# Mus musculus Evi2a – Protein EVI2A

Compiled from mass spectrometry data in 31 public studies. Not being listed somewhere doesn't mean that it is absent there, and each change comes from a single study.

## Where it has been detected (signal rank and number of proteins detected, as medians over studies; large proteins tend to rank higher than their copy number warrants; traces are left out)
  mast cells	rank 640 of 6600 (1 study)
  B cells	rank 3400 of 7500 (1 study)
  Hoxb8-derived macrophages	rank 2700 of 4300 (1 study)
  spleen	rank 3900 of 7100 (2 studies, 3700 to 4000)
  bone marrow-derived macrophages	rank 3900 of 6600 (2 studies, 2800 to 5100)
  J774A.1 cells	rank 3700 of 5900 (1 study)
  MutuDC cells	rank 3900 of 6400 (1 study)
  RAW264.7 cells	rank 3900 of 6200 (1 study)
  IMG microglial cells	rank 4600 of 8100 (1 study)
  microglia	rank 4000 of 6000 (3 studies, 3200 to 4800)
  brain	rank 4600 of 7500 (5 studies, 2800 to 5200)
  thalamus	rank 5300 of 8800 (1 study)
  striatum	rank 5800 of 8800 (1 study)

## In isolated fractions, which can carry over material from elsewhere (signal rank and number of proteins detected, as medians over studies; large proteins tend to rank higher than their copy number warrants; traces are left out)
  splenic dendritic cells, plasma membrane	rank 370 of 1400 (1 study)
  brain and spinal cord, myelin	rank 1100 of 4400 (1 study)
  bone marrow, membranes	rank 1700 of 8500 (1 study)

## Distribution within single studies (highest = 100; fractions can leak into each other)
  dorsal spinal cord 100

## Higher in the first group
  primary B cells from mouse lymph nodes, activated in culture; LPS + IL-4 stimulation vs naive: 5.1-fold (n=3)
  CD19+ B cells sorted from lymph nodes of adult C57BL/6 mice; LPS and IL-4 (24 h) vs naive: 2-fold (n=3)
  B cells purified from lymph nodes of adult C57BL/6 mice; anti-IgM (40 h) vs naive: 2.9-fold (n=3)
  cytoplasmic fraction of bone marrow cells from INR leukemic mice co-cultured with bone marrow endothelial cells; Compound 27 Elovl1 inhibitor (5 days) vs vehicle: 3-fold (n=3)
  membrane fraction of bone marrow cells from INR leukemic mice co-cultured with bone marrow endothelial cells; Compound 27 Elovl1 inhibitor (7 days) vs vehicle: 1.6-fold (n=3)
  MutuDC dendritic cell line from mouse; bafilomycin A1 vs mock: 1.9-fold (n=3)
  phagosomes isolated from RAW264.7 mouse macrophages; IFN-γ activation vs resting: 2-fold (n=3)
  RAW264.7-Dox-Cas9 mouse macrophage cells with Cas9 induced by doxycycline; LPS vs untreated, in ROSA control knockout cells: 1.8-fold (n=3)

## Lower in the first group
  splenic CD23+ B cells from mice, purified and stimulated in vitro; TLR9 ligand added vs none, in wild-type B cells stimulated with anti-IgM and anti-CD40: 2.8-fold (n=4)
  splenic CD23+ B cells from mice, purified and stimulated in vitro; TLR9 ligand added vs none, in Rock1 knockout B cells stimulated with anti-IgM and anti-CD40: 2.9-fold (n=4)
  bone marrow-derived macrophages differentiated in vitro with M-CSF from C57BL/6J mice; LPS plus dexamethasone vs LPS alone (24 h): 3.1-fold (n=4)
  in vitro activated cytotoxic T lymphocytes from mouse, maintained in IL-2; cycloheximide vs none, during 4.5 h anti-CD3 restimulation, Usp30 knockout: 1.6-fold (n=4)
  macrophages differentiated in culture from mouse Hoxb8 progenitors with M-CSF; LPS (100 ng/ml, 24 h) vs untrained: 1.7-fold (n=4)
  cultured primary mouse mast cells; IgE and IL-33 vs untreated: 1.7-fold (n=4)
  primary hepatocytes isolated from liver of adult male C57BL/6NTac mice and 2D-cultured vs liver of adult male C57BL/6NTac mice; 24 h 2D culture of primary hepatocytes vs whole liver: quantified only in Liver (n=8)
  primary myoblasts isolated from mouse gastrocnemius muscle and expanded in culture; ERK inhibitor (24 h) vs DMSO: quantified only in DMSO control (n=3)

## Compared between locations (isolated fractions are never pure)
  Mus musculus; isolated brain endothelial cells vs full brain tissue: quantified only in Full brain (n=4)
  Mus musculus; dorsal spinal cord vs dorsal root ganglia: quantified only in Spinal cord (n=6)
  Mus musculus T-cell blasts; exosomes vs parental cell lysate: 37-fold higher (n=3)